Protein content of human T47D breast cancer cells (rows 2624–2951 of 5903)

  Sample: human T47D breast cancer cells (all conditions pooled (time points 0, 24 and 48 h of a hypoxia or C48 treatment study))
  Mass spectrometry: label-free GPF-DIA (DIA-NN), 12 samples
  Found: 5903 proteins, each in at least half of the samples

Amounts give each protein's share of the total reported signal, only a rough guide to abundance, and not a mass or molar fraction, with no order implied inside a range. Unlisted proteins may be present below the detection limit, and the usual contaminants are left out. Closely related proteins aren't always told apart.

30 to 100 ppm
  AAR2
  ABRAXAS2
  ACAA2
  ACBD5
  ACP2
  ACSS1
  ADD1
  ADNP
  ADO
  AGFG1
  AHNAK2
  AKAP8L
  ANK3
  ARHGAP17
  ARMH3
  ARPP19
  ASF1B
  ASH2L
  ASPH
  ATP2B1
  AUP1
  AURKA
  BAX
  BCAT2
  BCKDHA
  BCL2L1
  BNIP1
  BPHL
  BRD3
  BTAF1
  C8orf33
  CARM1
  CASP6
  CBS
  CC2D1A
  CCDC90B
  CD2BP2
  CDK12
  CDK4
  CDS2
  CERT1
  CFAP20
  CHD1
  CHRAC1
  CHUK
  CIP2A
  CISD2
  CLASP2
  CLCC1
  CLPB
  CMTR1
  CNPY3
  COG1
  COG2
  COG5
  COG6
  COMMD2
  COMMD4
  CPSF2
  CRNKL1
  CRYBG1
  CSNK2A2
  CTSC
  DCK
  DCUN1D5
  DDX52
  DDX56
  DHX38
  DHX8
  DNAJC11
  DNAJC2
  DOHH
  DOP1B
  DPH6
  DUSP23
  DYNLL2
  DYNLT1
  EDC3
  EED
  EIF2B4
  EIF4E2
  ELAC2
  EPB41L2
  ERH
  EXOSC5
  FAM120C
  FAM8A1
  FANCI
  FECH
  FHOD1
  FLNC
  GAA
  GALK2
  GDAP1
  GGA2
  GGCX
  GGPS1
  GINS1
  GNB4
  GNL3L
  GOLGA4
  GPR107
  GSK3A
  HEATR1
  HECTD1
  HEXA
  HIP1
  HIRIP3
  HOOK1
  HSD17B8
  HTRA2
  HYPK
  IDH3G
  ILK
  INCENP
  INF2
  INTS3
  IRGQ
  KDM5C
  KGD4
  KIN
  LAGE3
  LAMP1
  LAMTOR1
  LIPA
  LNPK
  LRIG1
  LRRC40
  LSM7
  MAD2L1
  MAK16
  MAPKAPK2
  MAX
  MCMBP
  MDC1
  MED13L
  MED17
  MEMO1
  MEPCE
  MFAP1
  MLH1
  MRM3
  MRPL13
  MRPL16
  MRPL34
  MRPL40
  MRPS18A
  MRPS31
  MTA1
  MTA3
  MTIF2
  MTMR2
  MTOR
  MVK
  MYO1B
  MYO6
  NCDN
  NDUFAF3
  NDUFS5
  NDUFS8
  NECAP2
  NEDD4
  NENF
  NF1
  NFATC2IP
  NIFK
  NMRAL1
  NOA1
  NOC4L
  NR2F6
  NSA2
  NUP188
  NUP43
  OAS3
  OCIAD2
  OCLN
  OSBPL11
  OSBPL8
  OSTC
  OVCA2
  PAPOLA
  PARG
  PATL1
  PAWR
  PBDC1
  PBK
  PBRM1
  PDCD11
  PDLIM5
  PELP1
  PEX19
  PGGT1B
  PHAX
  PITPNA
  PKP2
  PLOD1
  PLOD3
  PLRG1
  POGZ
  POLR1A
  POLR1G
  POLR2A
  POLR2C
  POLR2G
  POP7
  PPIH
  PPIL4
  PPM1A
  PPP1R13B
  PPP2R1B
  PREPL
  PRIM1
  PRKCD
  PRKRA
  PRORP
  PRPS1
  PSMB8
  PSME3IP1
  PTPN23
  PUDP
  PUM1
  PUS1
  PWP2
  PXMP2
  QDPR
  QNG1
  QSOX2
  RAB32
  RAB3GAP1
  RABEPK
  RABIF
  RACGAP1
  RALB
  RANBP3
  RAVER1
  RBBP5
  RBM28
  RBM34
  RCOR3
  RDH14
  RFT1
  RIC8A
  RIDA
  RIF1
  RING1
  RIPK1
  RMND1
  RP2
  RPAP1
  RPRD1A
  RTF2
  S100P
  SBNO1
  SDF2L1
  SDHAF2
  SEC24B
  SH3BGRL
  SHPK
  SIN3A
  SKIC2
  SKIC3
  SLC25A12
  SLC2A1
  SLC37A4
  SLC4A1AP
  SLC5A6
  SLTM
  SLX9
  SMARCD2
  SMN1
  SOD1
  SPINT1
  SPNS1
  SRA1
  ST14
  STAG1
  STAU2
  STOM
  STRN
  STX17
  STXBP3
  SVIP
  SWAP70
  SYNE2
  TAOK1
  TATDN1
  TERF2IP
  THOC1
  TIMM10B
  TIMM29
  TJP1
  TJP3
  TM9SF1
  TMEM126B
  TMEM45B
  TMEM87A
  TOM1L1
  TOR2A
  TP53
  TRAPPC5
  TRIP11
  TRMT2A
  TSEN15
  TTC39A
  TTN
  TXNL4A
  TXNRD2
  UBR5
  UFSP2
  UQCC1
  USP11
  USP47
  USP8
  UTP20
  VPS28
  WASL
  WDR3
  WDR33
  YBX2
  YES1
  YIPF4
  YIPF5
  YLPM1
  ZC3H14
  ZFP91
  ZMIZ1
  ZNF185
  ZNF622